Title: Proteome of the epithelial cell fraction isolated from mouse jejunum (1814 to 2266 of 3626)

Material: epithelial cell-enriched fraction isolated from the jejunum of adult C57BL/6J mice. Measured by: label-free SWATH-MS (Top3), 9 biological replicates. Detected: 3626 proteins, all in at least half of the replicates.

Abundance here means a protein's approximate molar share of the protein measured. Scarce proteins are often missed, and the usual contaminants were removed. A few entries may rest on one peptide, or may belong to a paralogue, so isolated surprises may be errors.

Gene	Accession	Protein	Amount (ppm)
Nat10	Q8K224	RNA cytidine acetyltransferase	92
Endod1	Q8C522	Endonuclease domain-containing 1 protein	92
Sptlc1	O35704	Serine palmitoyltransferase 1	92
Pxn	Q8VI36	Paxillin	92
Tra2a	Q6PFR5	Transformer-2 protein homolog alpha	92
Cacybp	Q9CXW3	Calcyclin-binding protein	92
Prpsap1	Q9D0M1	Phosphoribosyl pyrophosphate synthase-associated protein 1	92
Mrpl53	Q9D1H8	Large ribosomal subunit protein mL53	92
Rpia	P47968	Ribose-5-phosphate isomerase	92
Dpysl3	Q62188	Dihydropyrimidinase-related protein 3	92
Nme1	P15532	Nucleoside diphosphate kinase A	91
Iah1	Q9DB29	Isoamyl acetate-hydrolyzing esterase 1 homolog	91
Nasp	Q99MD9	Nuclear autoantigenic sperm protein	91
Isca2	Q9DCB8	Iron-sulfur cluster assembly 2 homolog, mitochondrial	91
Gorasp2	Q99JX3	Golgi reassembly-stacking protein 2	91
Acbd5	Q5XG73	Acyl-CoA-binding domain-containing protein 5	91
Baiap2	Q8BKX1	BAR/IMD domain-containing adapter protein 2	91
Hpcal1	P62748	Hippocalcin-like protein 1	91
Bag6	Q9Z1R2	Large proline-rich protein BAG6	91
Fbp1	Q9QXD6	Fructose-1,6-bisphosphatase 1	91
Exosc8	Q9D753	Exosome complex component RRP43	91
Tubb6	Q922F4	Tubulin beta-6 chain	91
Myh10	Q61879	Myosin-10	90
Ncapd2	Q8K2Z4	Condensin complex subunit 1	90
Agpat1	O35083	1-acyl-sn-glycerol-3-phosphate acyltransferase alpha	90
Smarcc2	Q6PDG5	SWI/SNF complex subunit SMARCC2	90
Esyt2	Q3TZZ7	Extended synaptotagmin-2	90
Selenof	Q9ERR7	Selenoprotein F	90
Cdk1	P11440	Cyclin-dependent kinase 1	90
Dkc1	Q9ESX5	H/ACA ribonucleoprotein complex subunit DKC1	90
Sbds	P70122	Ribosome maturation protein SBDS	89
Mob4	Q6PEB6	MOB-like protein phocein	89
Nap1l4	Q78ZA7	Nucleosome assembly protein 1-like 4	89
Defa5	P28312	Alpha-defensin 5	89
Ufd1	P70362	Ubiquitin recognition factor in ER-associated degradation protein 1	89
Cavin3	Q91VJ2	Caveolae-associated protein 3	89
Ldb3	Q9JKS4	LIM domain-binding protein 3	89
Gadd45gip1	Q9CR59	Large ribosomal subunit protein mL64	89
Nif3l1	Q9EQ80	NIF3-like protein 1	89
Tnks1bp1	P58871	182 kDa tankyrase-1-binding protein	89
Xrn2	Q9DBR1	5'-3' exoribonuclease 2	89
Eif4e	P63073	Eukaryotic translation initiation factor 4E	89
Gltp	Q9JL62	Glycolipid transfer protein	89
Sh3glb1	Q9JK48	Endophilin-B1	89
Adpgk	Q8VDL4	ADP-dependent glucokinase	88
Eif3g	Q9Z1D1	Eukaryotic translation initiation factor 3 subunit G	88
Rfc4	Q99J62	Replication factor C subunit 4	88
Gmps	Q3THK7	GMP synthase [glutamine-hydrolyzing]	88
Eif3k	Q9DBZ5	Eukaryotic translation initiation factor 3 subunit K	88
Snx4	Q91YJ2	Sorting nexin-4	88
Rpa3	Q9CQ71	Replication protein A 14 kDa subunit	88
Ndufv3	Q8BK30	NADH dehydrogenase [ubiquinone] flavoprotein 3, mitochondrial	88
Eif3h	Q91WK2	Eukaryotic translation initiation factor 3 subunit H	88
Hmgn2	P09602	Non-histone chromosomal protein HMG-17	88
Usp10	P52479	Ubiquitin carboxyl-terminal hydrolase 10	88
Trmt112	Q9DCG9	Multifunctional methyltransferase subunit TRM112-like protein	88
Mrpl22	Q8BU88	Large ribosomal subunit protein uL22m	88
Spint1	Q9R097	Kunitz-type protease inhibitor 1	88
Xpo5	Q924C1	Exportin-5	88
Map2k1	P31938	Dual specificity mitogen-activated protein kinase kinase 1	87
Uap1	Q91YN5	UDP-N-acetylhexosamine pyrophosphorylase	87
Trim25	Q61510	E3 ubiquitin/ISG15 ligase TRIM25	87
Ehd2	Q8BH64	EH domain-containing protein 2	87
Sypl1	O09117	Synaptophysin-like protein 1	87
Hmgcs2	P54869	Hydroxymethylglutaryl-CoA synthase, mitochondrial	87
Snrpc	Q62241	U1 small nuclear ribonucleoprotein C	87
Mpi	Q924M7	Mannose-6-phosphate isomerase	87
Metap1	Q8BP48	Methionine aminopeptidase 1	87
Snx5	Q9D8U8	Sorting nexin-5	87
Nup88	Q8CEC0	Nuclear pore complex protein Nup88	87
Umps	P13439	Uridine 5'-monophosphate synthase	87
Ddx3x	Q62167	ATP-dependent RNA helicase DDX3X	87
Htatsf1	Q8BGC0	17S U2 SnRNP complex component HTATSF1	87
Ddx18	Q8K363	ATP-dependent RNA helicase DDX18	87
Itpa	Q9D892	Inosine triphosphate pyrophosphatase	87
Nup62	Q63850	Nuclear pore glycoprotein p62	87
Aip	O08915	AH receptor-interacting protein	86
Casp3	P70677	Caspase-3	86
Mtch1	Q791T5	Mitochondrial carrier homolog 1	86
Mcm2	P97310	DNA replication licensing factor MCM2	86
Rad21	Q61550	Double-strand-break repair protein rad21 homolog	86
Osgep	Q8BWU5	tRNA N6-adenosine threonylcarbamoyltransferase	86
Ptms	Q9D0J8	Parathymosin	86
Reg3g	O09049	Regenerating islet-derived protein 3-gamma	86
Safb	D3YXK2	Scaffold attachment factor B1	86
Nes	Q6P5H2	Nestin	86
Gcn1	E9PVA8	Stalled ribosome sensor GCN1	86
Wdr74	Q8VCG3	WD repeat-containing protein 74	86
Pdxk	Q8K183	Pyridoxal kinase	86
Hsd3b3	P26150	3 beta-hydroxysteroid dehydrogenase/Delta 5-->4-isomerase type 3	86
Mrpl19	Q9D338	Large ribosomal subunit protein bL19m	86
Nln	Q91YP2	Neurolysin, mitochondrial	86
Lsm4	Q9QXA5	U6 snRNA-associated Sm-like protein LSm4	86
Ipo7	Q9EPL8	Importin-7	86
Flna	Q8BTM8	Filamin-A	85
Chchd7	Q8K2Q5	Coiled-coil-helix-coiled-coil-helix domain-containing protein 7	85
Tubb4a	Q9D6F9	Tubulin beta-4A chain	85
Dctn4	Q8CBY8	Dynactin subunit 4	85
Hnf4g	Q9WUU6	Hepatocyte nuclear factor 4-gamma	85
Wdr18	Q4VBE8	WD repeat-containing protein 18	85
Rps27l	Q6ZWY3	Small ribosomal subunit protein eS27-like	85
Dbnl	Q62418	Drebrin-like protein	85
Pfdn2	O70591	Prefoldin subunit 2	85
Aimp2	Q8R010	Aminoacyl tRNA synthase complex-interacting multifunctional protein 2	85
Vbp1	P61759	Prefoldin subunit 3	85
Pcnp	Q6P8I4	PEST proteolytic signal-containing nuclear protein	85
Prpf31	Q8CCF0	U4/U6 small nuclear ribonucleoprotein Prp31	85
Aamdc	Q8R0P4	Mth938 domain-containing protein	85
Skt	A2AQ25	Sickle tail protein	85
Ipo5	Q8BKC5	Importin-5	85
Mycbp	Q9EQS3	c-Myc-binding protein	85
Smpdl3a	P70158	Cyclic GMP-AMP phosphodiesterase SMPDL3A	84
Ttll12	Q3UDE2	Tubulin--tyrosine ligase-like protein 12	84
Ddi2	A2ADY9	Protein DDI1 homolog 2	84
Sec23b	Q9D662	Protein transport protein Sec23B	84
Nup35	Q8R4R6	Nucleoporin NUP35	84
Jpt2	Q6PGH2	Jupiter microtubule associated homolog 2	84
Hgs	Q99LI8	Hepatocyte growth factor-regulated tyrosine kinase substrate	84
Olfm4	Q3UZZ4	Olfactomedin-4	84
Nit2	Q9JHW2	Omega-amidase NIT2	84
Psmd9	Q9CR00	26S proteasome non-ATPase regulatory subunit 9	84
Hibadh	Q99L13	3-hydroxyisobutyrate dehydrogenase, mitochondrial	84
Kctd12	Q6WVG3	BTB/POZ domain-containing protein KCTD12	84
Tmem14c	Q9CQN6	Transmembrane protein 14C	84
Sympk	Q80X82	Symplekin	84
Ddx19a	Q61655	ATP-dependent RNA helicase DDX19A	84
Mcm7	Q61881	DNA replication licensing factor MCM7	84
Arl2	Q9D0J4	ADP-ribosylation factor-like protein 2	83
Cpne3	Q8BT60	Copine-3	83
Elp1	Q7TT37	Elongator complex protein 1	83
Kpna2	P52293	Importin subunit alpha-1	83
Arfgap3	Q9D8S3	ADP-ribosylation factor GTPase-activating protein 3	83
Nup37	Q9CWU9	Nucleoporin Nup37	83
Smc4	Q8CG47	Structural maintenance of chromosomes protein 4	83
Map7	O88735	Ensconsin	83
Nudcd1	Q6PIP5	NudC domain-containing protein 1	83
Ewsr1	Q61545	RNA-binding protein EWS	83
Prune1	Q8BIW1	Exopolyphosphatase PRUNE1	83
Ahcyl2	Q68FL4	Putative adenosylhomocysteinase 3	82
Hsbp1	Q9CQZ1	Heat shock factor-binding protein 1	82
Abhd6	Q8R2Y0	Monoacylglycerol lipase ABHD6	82
Mtpn	P62774	Myotrophin	82
Polr2a	P08775	DNA-directed RNA polymerase II subunit RPB1	82
Crkl	P47941	Crk-like protein	82
Thop1	Q8C1A5	Thimet oligopeptidase	82
Supt16h	Q920B9	FACT complex subunit SPT16	82
Src	P05480	Proto-oncogene tyrosine-protein kinase Src	82
Nqo1	Q64669	NAD(P)H dehydrogenase [quinone] 1	82
Abcf2	Q99LE6	ATP-binding cassette sub-family F member 2	82
Slc67a1	Q78KK3	Solute carrier family 22 member 18	82
Pak1ip1	Q9DCE5	p21-activated protein kinase-interacting protein 1	82
Mrpl4	Q9DCU6	Large ribosomal subunit protein uL4m	82
Smarca4	Q3TKT4	SWI/SNF-related matrix-associated actin-dependent regulator of chromatin subfamily A member 4	82
Nrdc	Q8BHG1	Nardilysin	81
Spint2	Q9WU03	Kunitz-type protease inhibitor 2	81
Sec62	Q8BU14	Translocation protein SEC62	81
Mrpl23	O35972	Large ribosomal subunit protein uL23m	81
Cpsf3	Q9QXK7	Cleavage and polyadenylation specificity factor subunit 3	81
Mrpl37	Q921S7	Large ribosomal subunit protein mL37	81
Snx3	O70492	Sorting nexin-3	81
Ifi27l2b	Q8VC49	Interferon alpha-inducible protein 27-like protein 2B	81
Rgn	Q64374	Regucalcin	81
Cstb	Q62426	Cystatin-B	81
Diaph1	O08808	Protein diaphanous homolog 1	81
Nptn	P97300	Neuroplastin	81
Prpf38b	Q80SY5	Pre-mRNA-splicing factor 38B	81
Cnih4	Q9CX13	Protein cornichon homolog 4	80
Timm23	Q9WTQ8	Mitochondrial import inner membrane translocase subunit Tim23	80
Ap3b1	Q9Z1T1	AP-3 complex subunit beta-1	80
Adsl	P54822	Adenylosuccinate lyase	80
Keap1	Q9Z2X8	Kelch-like ECH-associated protein 1	80
Cops6	O88545	COP9 signalosome complex subunit 6	80
Atp6v0a1	Q9Z1G4	V-type proton ATPase 116 kDa subunit a 1	80
Gnpda1	O88958	Glucosamine-6-phosphate deaminase 1	80
Stx5	Q8K1E0	Syntaxin-5	80
Cldn15	Q9Z0S5	Claudin-15	80
Siae	P70665	Sialate O-acetylesterase	80
Vps28	Q9D1C8	Vacuolar protein sorting-associated protein 28 homolog	80
Gclc	P97494	Glutamate--cysteine ligase catalytic subunit	79
Pak1	O88643	Serine/threonine-protein kinase PAK 1	79
Mga	A2AWL7	MAX gene-associated protein	79
Bcas2	Q9D287	Pre-mRNA-splicing factor SPF27	79
Gfm2	Q8R2Q4	Ribosome-releasing factor 2, mitochondrial	79
Nckap1	P28660	Nck-associated protein 1	79
Nudcd2	Q9CQ48	NudC domain-containing protein 2	79
Dcps	Q9DAR7	m7GpppX diphosphatase	79
Lsr	Q99KG5	Lipolysis-stimulated lipoprotein receptor	79
Gak	Q99KY4	Cyclin-G-associated kinase	79
Tsg101	Q61187	Tumor susceptibility gene 101 protein	79
Fen1	P39749	Flap endonuclease 1	79
Hmgb3	O54879	High mobility group protein B3	79
Seh1l	Q8R2U0	Nucleoporin SEH1	79
Pus1	Q9WU56	Pseudouridylate synthase 1 homolog	78
Arhgef2	Q60875	Rho guanine nucleotide exchange factor 2	78
Rala	P63321	Ras-related protein Ral-A	78
Msln	Q61468	Mesothelin	78
Ctsh	P49935	Pro-cathepsin H	78
Uba2	Q9Z1F9	SUMO-activating enzyme subunit 2	78
Ogt	Q8CGY8	UDP-N-acetylglucosamine--peptide N-acetylglucosaminyltransferase 110 kDa subunit	78
Atxn7l3b	Q3UD01	Ataxin-7-like protein 3B	78
Pcbd2	Q9CZL5	Pterin-4-alpha-carbinolamine dehydratase 2	78
Fabp4	P04117	Fatty acid-binding protein, adipocyte	78
Sec23ip	Q6NZC7	SEC23-interacting protein	78
Man1a1	P45700	Mannosyl-oligosaccharide 1,2-alpha-mannosidase IA	78
Septin11	Q8C1B7	Septin-11	78
Ube2g2	P60605	Ubiquitin-conjugating enzyme E2 G2	78
Pfdn5	Q9WU28	Prefoldin subunit 5	77
Ptrh2	Q8R2Y8	Peptidyl-tRNA hydrolase 2, mitochondrial	77
Nedd4	P46935	E3 ubiquitin-protein ligase NEDD4	77
Slc30a7	Q9JKN1	Zinc transporter 7	77
Fads2	Q9Z0R9	Acyl-CoA 6-desaturase	77
Pygb	Q8CI94	Glycogen phosphorylase, brain form	77
Ndufa1	O35683	NADH dehydrogenase [ubiquinone] 1 alpha subcomplex subunit 1	77
Huwe1	Q7TMY8	E3 ubiquitin-protein ligase HUWE1	77
Chordc1	Q9D1P4	Cysteine and histidine-rich domain-containing protein 1	77
Rab5a	Q9CQD1	Ras-related protein Rab-5A	77
Vta1	Q9CR26	Vacuolar protein sorting-associated protein VTA1 homolog	77
Engase	Q8BX80	Cytosolic endo-beta-N-acetylglucosaminidase	77
Igbp1	Q61249	Immunoglobulin-binding protein 1	77
Lactb2	Q99KR3	Endoribonuclease LACTB2	77
Colgalt1	Q8K297	Procollagen galactosyltransferase 1	77
Srsf9	Q9D0B0	Serine/arginine-rich splicing factor 9	77
Ca2	P00920	Carbonic anhydrase 2	77
Luzp1	Q8R4U7	Leucine zipper protein 1	77
Tbcd	Q8BYA0	Tubulin-specific chaperone D	76
Cgref1	Q8R1U2	Cell growth regulator with EF hand domain protein 1	76
Fuca2	Q99KR8	Plasma alpha-L-fucosidase	76
Snap29	Q9ERB0	Synaptosomal-associated protein 29	76
Luc7l2	Q7TNC4	Putative RNA-binding protein Luc7-like 2	76
Cops4	O88544	COP9 signalosome complex subunit 4	76
Ctps1	P70698	CTP synthase 1	76
Carhsp1	Q9CR86	Calcium-regulated heat stable protein 1	76
Efnb1	P52795	Ephrin-B1	76
Pin4	Q9CWW6	Peptidyl-prolyl cis-trans isomerase NIMA-interacting 4	76
Snrpb2	Q9CQI7	U2 small nuclear ribonucleoprotein B''	76
Epdr1	Q99M71	Mammalian ependymin-related protein 1	76
Cnot1	Q6ZQ08	CCR4-NOT transcription complex subunit 1	76
Cnn2	Q08093	Calponin-2	76
Napg	Q9CWZ7	Gamma-soluble NSF attachment protein	76
Tial1	P70318	Nucleolysin TIAR	76
Chchd4	Q8VEA4	Mitochondrial intermembrane space import and assembly protein 40	76
Ndrg3	Q9QYF9	Protein NDRG3	76
Ttr	P07309	Transthyretin	75
H2ac21	Q64522	Histone H2A type 2-B	75
Slc2a1	P17809	Solute carrier family 2, facilitated glucose transporter member 1	75
Ppp4r2	Q0VGB7	Serine/threonine-protein phosphatase 4 regulatory subunit 2	75
Fgg	Q8VCM7	Fibrinogen gamma chain	75
Hk1	P17710	Hexokinase-1	75
Stub1	Q9WUD1	E3 ubiquitin-protein ligase CHIP	75
Ppp1r12c	Q3UMT1	Protein phosphatase 1 regulatory subunit 12C	75
Agrn	A2ASQ1	Agrin	75
Ap3d1	O54774	AP-3 complex subunit delta-1	75
Polr2h	Q923G2	DNA-directed RNA polymerases I, II, and III subunit RPABC3	75
Dtymk	P97930	Thymidylate kinase	75
Lamtor5	Q9D1L9	Ragulator complex protein LAMTOR5	75
Akr1b8	P45377	Aldose reductase-related protein 2	75
Ddah2	Q99LD8	Putative hydrolase DDAH2	74
Tsnax	Q9QZE7	Translin-associated protein X	74
Srp9	P49962	Signal recognition particle 9 kDa protein	74
Snap23	O09044	Synaptosomal-associated protein 23	74
Msh6	P54276	DNA mismatch repair protein Msh6	74
Luc7l3	Q5SUF2	Luc7-like protein 3	74
Rab9a	Q9R0M6	Ras-related protein Rab-9A	74
Thumpd1	Q99J36	THUMP domain-containing protein 1	74
Slc26a3	Q9WVC8	Chloride anion exchanger	74
Cars1	Q9ER72	Cysteine--tRNA ligase, cytoplasmic	74
Col1a2	Q01149	Collagen alpha-2(I) chain	74
Smarcb1	Q9Z0H3	SWI/SNF-related matrix-associated actin-dependent regulator of chromatin subfamily B member 1	73
Asph	Q8BSY0	Aspartyl/asparaginyl beta-hydroxylase	73
Spag7	Q7TNE3	Sperm-associated antigen 7	73
Dynlrb1	P62627	Dynein light chain roadblock-type 1	73
Atp6v1h	Q8BVE3	V-type proton ATPase subunit H	73
Lama4	P97927	Laminin subunit alpha-4	73
Slc16a1	P53986	Monocarboxylate transporter 1	73
Rpa1	Q8VEE4	Replication protein A 70 kDa DNA-binding subunit	73
Atp1b3	P97370	Sodium/potassium-transporting ATPase subunit beta-3	73
Ddx27	Q921N6	Probable ATP-dependent RNA helicase DDX27	73
Tmx1	Q8VBT0	Thioredoxin-related transmembrane protein 1	73
Rae1	Q8C570	mRNA export factor	73
Ncbp1	Q3UYV9	Nuclear cap-binding protein subunit 1	73
Cherp	Q8CGZ0	Calcium homeostasis endoplasmic reticulum protein	72
Cstf1	Q99LC2	Cleavage stimulation factor subunit 1	72
Nme3	Q9WV85	Nucleoside diphosphate kinase 3	72
Rbm10	Q99KG3	RNA-binding protein 10	72
Ank3	G5E8K5	Ankyrin-3	72
Mat2b	Q99LB6	Methionine adenosyltransferase 2 subunit beta	72
Ldlr	P35951	Low-density lipoprotein receptor	72
Dpt	Q9QZZ6	Dermatopontin	72
Cstf2	Q8BIQ5	Cleavage stimulation factor subunit 2	72
Tmem214	Q8BM55	Transmembrane protein 214	72
Wdr77	Q99J09	Methylosome protein WDR77	72
Plscr1	Q9JJ00	Phospholipid scramblase 1	72
Tmem120a	Q8C1E7	Transmembrane protein 120A	72
Abhd3	Q91ZH7	Phospholipase ABHD3	71
Sap18	O55128	Histone deacetylase complex subunit SAP18	71
Vps26b	Q8C0E2	Vacuolar protein sorting-associated protein 26B	71
Col4a2	P08122	Collagen alpha-2(IV) chain	71
Map2k2	Q63932	Dual specificity mitogen-activated protein kinase kinase 2	71
Mki67	E9PVX6	Proliferation marker protein Ki-67	71
Naaa	Q9D7V9	N-acylethanolamine-hydrolyzing acid amidase	71
Acaca	Q5SWU9	Acetyl-CoA carboxylase 1	71
Pelp1	Q9DBD5	Proline-, glutamic acid- and leucine-rich protein 1	71
Gba1	P17439	Lysosomal acid glucosylceramidase	71
Ugt2a3	Q8BWQ1	UDP-glucuronosyltransferase 2A3	71
Trappc5	Q9CQA1	Trafficking protein particle complex subunit 5	71
Hccs	P53702	Holocytochrome c-type synthase	71
Stard10	Q9JMD3	START domain-containing protein 10	71
Gcsh	Q91WK5	Glycine cleavage system H protein, mitochondrial	70
Acox2	Q9QXD1	Peroxisomal acyl-coenzyme A oxidase 2	70
Eny2	Q9JIX0	Transcription and mRNA export factor ENY2	70
Tomm34	Q9CYG7	Mitochondrial import receptor subunit TOM34	70
Ociad2	Q9D8W7	OCIA domain-containing protein 2	70
Wdr12	Q9JJA4	Ribosome biogenesis protein WDR12	70
Smtn	Q921U8	Smoothelin	70
Usp9x	P70398	Ubiquitin carboxyl-terminal hydrolase 9X	70
Copg2	Q9QXK3	Coatomer subunit gamma-2	70
Mrpl44	Q9CY73	Large ribosomal subunit protein mL44	70
Cd74	P04441	H-2 class II histocompatibility antigen gamma chain	70
Tnpo1	Q8BFY9	Transportin-1	70
Pdk1	Q8BFP9	[Pyruvate dehydrogenase (acetyl-transferring)] kinase isozyme 1, mitochondrial	69
Acot9	Q9R0X4	Acyl-coenzyme A thioesterase 9, mitochondrial	69
Cdv3	Q4VAA2	Protein CDV3	69
Wdr43	Q6ZQL4	WD repeat-containing protein 43	69
Slc7a9	Q9QXA6	b(0,+)-type amino acid transporter 1	69
Prkar1a	Q9DBC7	cAMP-dependent protein kinase type I-alpha regulatory subunit	69
Ddah1	Q9CWS0	N(G),N(G)-dimethylarginine dimethylaminohydrolase 1	69
Abhd11	Q8K4F5	sn-1-specific diacylglycerol lipase ABHD11	69
Anxa3	O35639	Annexin A3	69
Tmed4	Q8R1V4	Transmembrane emp24 domain-containing protein 4	69
Ubqln1	Q8R317	Ubiquilin-1	69
Nap1l1	P28656	Nucleosome assembly protein 1-like 1	69
Ttc38	A3KMP2	Tetratricopeptide repeat protein 38	69
Mvd	Q99JF5	Diphosphomevalonate decarboxylase	69
U2surp	Q6NV83	U2 snRNP-associated SURP motif-containing protein	69
Polr2b	Q8CFI7	DNA-directed RNA polymerase II subunit RPB2	69
Tars2	Q3UQ84	Threonine--tRNA ligase, mitochondrial	69
Rrp9	Q91WM3	U3 small nucleolar RNA-interacting protein 2	69
Cstf3	Q99LI7	Cleavage stimulation factor subunit 3	69
Csnk2a2	O54833	Casein kinase II subunit alpha'	69
L2hgdh	Q91YP0	L-2-hydroxyglutarate dehydrogenase, mitochondrial	69
Tram1	Q91V04	Translocating chain-associated membrane protein 1	68
Snrpf	P62307	Small nuclear ribonucleoprotein F	68
Dync1li2	Q6PDL0	Cytoplasmic dynein 1 light intermediate chain 2	68
Mptx1	Q8R1M8	Mucosal pentraxin	68
Ptgr2	Q8VDQ1	Prostaglandin reductase 2	68
Ckap4	Q8BMK4	Cytoskeleton-associated protein 4	68
Ppp4c	P97470	Serine/threonine-protein phosphatase 4 catalytic subunit	68
Csrp1	P97315	Cysteine and glycine-rich protein 1	68
Kpna3	O35344	Importin subunit alpha-4	68
Eif4a2	P10630	Eukaryotic initiation factor 4A-II	68
Hectd3	Q3U487	E3 ubiquitin-protein ligase HECTD3	68
Aaas	P58742	Aladin	68
Ddx47	Q9CWX9	Probable ATP-dependent RNA helicase DDX47	68
Cyp2j6	O54750	Cytochrome P450 2J6	68
Rpa2	Q62193	Replication protein A 32 kDa subunit	68
Pbld2	Q9CXN7	Phenazine biosynthesis-like domain-containing protein 2	68
Nucb2	P81117	Nucleobindin-2	68
Hspbp1	Q99P31	Hsp70-binding protein 1	67
Crk	Q64010	Adapter molecule crk	67
Fam114a2	Q8VE88	Protein FAM114A2	67
Rps6ka3	P18654	Ribosomal protein S6 kinase alpha-3	67
Sptlc2	P97363	Serine palmitoyltransferase 2	67
Clic4	Q9QYB1	Chloride intracellular channel protein 4	67
Pqbp1	Q91VJ5	Polyglutamine-binding protein 1	67
Serpina3k	P07759	Serine protease inhibitor A3K	67
Prkaa1	Q5EG47	5'-AMP-activated protein kinase catalytic subunit alpha-1	67
Myl9	Q9CQ19	Myosin regulatory light polypeptide 9	67
Xpo7	Q9EPK7	Exportin-7	67
Psat1	Q99K85	Phosphoserine aminotransferase	67
Ebna1bp2	Q9D903	Probable rRNA-processing protein EBP2	67
Pef1	Q8BFY6	Peflin	67
Psme3	P61290	Proteasome activator complex subunit 3	67
Ap3s1	Q9DCR2	AP-3 complex subunit sigma-1	67
Cdc73	Q8JZM7	Parafibromin	67
Zzef1	Q5SSH7	Zinc finger ZZ-type and EF-hand domain-containing protein 1	67
Pttg1ip	Q8R143	Pituitary tumor-transforming gene 1 protein-interacting protein	67
Mrps16	Q9CPX7	Small ribosomal subunit protein bS16m	67
Fam241b	Q9D882	Protein FAM241B	67
Gps1	Q99LD4	COP9 signalosome complex subunit 1	67
Micos13	Q8R404	MICOS complex subunit MIC13	66
Denr	Q9CQJ6	Density-regulated protein	66
Zmpste24	Q80W54	CAAX prenyl protease 1 homolog	66
Psip1	Q99JF8	PC4 and SFRS1-interacting protein	66
Ccdc22	Q9JIG7	Coiled-coil domain-containing protein 22	66
Gclm	O09172	Glutamate--cysteine ligase regulatory subunit	66
Mcam	Q8R2Y2	Cell surface glycoprotein MUC18	66
Coq7	P97478	NADPH-dependent 3-demethoxyubiquinone 3-hydroxylase, mitochondrial	66
Coq3	Q8BMS4	Ubiquinone biosynthesis O-methyltransferase, mitochondrial	66
Stim1	P70302	Stromal interaction molecule 1	66
Lyz1	P17897	Lysozyme C-1	66
Nenf	Q9CQ45	Neudesin	66
Mettl26	Q9DCS2	Methyltransferase-like 26	66
Fkbp5	Q64378	Peptidyl-prolyl cis-trans isomerase FKBP5	66
Exosc9	Q9JHI7	Exosome complex component RRP45	66
Parp9	Q8CAS9	Protein mono-ADP-ribosyltransferase PARP9	66
Adh1	P00329	Alcohol dehydrogenase 1	66
Tnc	Q80YX1	Tenascin	66
Lypla2	Q9WTL7	Acyl-protein thioesterase 2	66
Oas1a	P11928	2'-5'-oligoadenylate synthase 1A	66
Fads1	Q920L1	Acyl-CoA (8-3)-desaturase	65
Rmdn1	Q9DCV4	Regulator of microtubule dynamics protein 1	65
Aspn	Q99MQ4	Asporin	65
Ppp5c	Q60676	Serine/threonine-protein phosphatase 5	65
Mfge8	P21956	Lactadherin	65
Wdr5	P61965	WD repeat-containing protein 5	65
Macrod1	Q922B1	ADP-ribose glycohydrolase MACROD1	65
mt-Nd3	P03899	NADH-ubiquinone oxidoreductase chain 3	65
Ifi35	Q9D8C4	Interferon-induced 35 kDa protein homolog	65
Rab35	Q6PHN9	Ras-related protein Rab-35	65
Lsm6	P62313	U6 snRNA-associated Sm-like protein LSm6	65
Arhgef1	Q61210	Rho guanine nucleotide exchange factor 1	65
Ptma	P26350	Prothymosin alpha	65
Srm	Q64674	Spermidine synthase	65
Dnah5	Q8VHE6	Dynein axonemal heavy chain 5	65
Itm2b	O89051	Integral membrane protein 2B	64
Dbn1	Q9QXS6	Drebrin	64
Psmg1	Q9JK23	Proteasome assembly chaperone 1	64
Ktn1	Q61595	Kinectin	64
Ubxn4	Q8VCH8	UBX domain-containing protein 4	64
Rpap2	Q8VC34	Putative RNA polymerase II subunit B1 CTD phosphatase Rpap2	64
Chd7	A2AJK6	Chromodomain-helicase-DNA-binding protein 7	64
Noc2l	Q9WV70	Nucleolar complex protein 2 homolog	64
Mgat4a	Q812G0	Alpha-1,3-mannosyl-glycoprotein 4-beta-N-acetylglucosaminyltransferase A	64
Gstz1	Q9WVL0	Maleylacetoacetate isomerase	64
Galnt1	O08912	Polypeptide N-acetylgalactosaminyltransferase 1	64
Ndrg1	Q62433	Protein NDRG1	64
Ada	P03958	Adenosine deaminase	64
Tapbp	Q9R233	Tapasin	64
Parp1	P11103	Poly [ADP-ribose] polymerase 1	64
Polr2l	P62876	DNA-directed RNA polymerases I, II, and III subunit RPABC5	64
Btf3	Q64152	Transcription factor BTF3	64
Fam3d	P97805	Protein FAM3D	64
Des	P31001	Desmin	64
Prg2	Q61878	Bone marrow proteoglycan	64
Rfc2	Q9WUK4	Replication factor C subunit 2	63
Gatad2a	Q8CHY6	Transcriptional repressor p66 alpha	63
Exosc2	Q8VBV3	Exosome complex component RRP4	63
Smndc1	Q8BGT7	Survival of motor neuron-related-splicing factor 30	63
Cpd	O89001	Carboxypeptidase D	63
Grwd1	Q810D6	Glutamate-rich WD repeat-containing protein 1	63
Hmox2	O70252	Heme oxygenase 2	63
Arhgap17	Q3UIA2	Rho GTPase-activating protein 17	63
Rprd1b	Q9CSU0	Regulation of nuclear pre-mRNA domain-containing protein 1B	63
Ppp2r1b	Q7TNP2	Serine/threonine-protein phosphatase 2A 65 kDa regulatory subunit A beta isoform	63
Col12a1	Q60847	Collagen alpha-1(XII) chain	63
Jpt1	P97825	Jupiter microtubule associated homolog 1	63
Cops8	Q8VBV7	COP9 signalosome complex subunit 8	63
Nxf1	Q99JX7	Nuclear RNA export factor 1	62
Tax1bp3	Q9DBG9	Tax1-binding protein 3	62
Las1l	A2BE28	Ribosomal biogenesis protein LAS1L	62
Carmil1	Q6EDY6	F-actin-uncapping protein LRRC16A	62
Fblim1	Q71FD7	Filamin-binding LIM protein 1	62
Ppt1	O88531	Palmitoyl-protein thioesterase 1	62